Title: C05C12.5 Phosphoprotein, Caenorhabditis elegans

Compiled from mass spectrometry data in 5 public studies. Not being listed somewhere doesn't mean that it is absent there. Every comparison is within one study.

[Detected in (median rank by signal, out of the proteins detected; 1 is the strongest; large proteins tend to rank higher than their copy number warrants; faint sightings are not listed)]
- young adult [#2500 of 5400 (1 study)]
- whole organism [#3100 of 4800 (2 studies, 2900 to 3300)]

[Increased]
- GCN1 mutant vs wild type, young [polysome fraction of Caenorhabditis elegans]: 1.9x (n=3)
- ufd-3 mutant vs wild type [whole Caenorhabditis elegans worms]: 2.3x (n=3)

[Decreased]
- day 6 vs day 0, wild type [insoluble protein aggregates from Caenorhabditis elegans]: 1.5x (n=3)